# 39S ribosomal protein L55, mitochondrial (MRPL55), Gallus gallus

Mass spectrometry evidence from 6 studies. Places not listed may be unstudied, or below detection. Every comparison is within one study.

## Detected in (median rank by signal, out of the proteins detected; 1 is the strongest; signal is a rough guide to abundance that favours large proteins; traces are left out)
* chondrogenic micromass culture — no. 1500 of 5900 (1 study)
* midbrain — no. 2100 of 5800 (1 study)
* liver — no. 2300 of 5300 (1 study)
* DT40 cells — no. 2200 of 4100 (1 study)
* brain — no. 2900 of 6300 (1 study)

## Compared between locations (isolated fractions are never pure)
* Gallus gallus embryo cells; migrasomes (trypsin) vs cell body: 2-fold higher (n=2)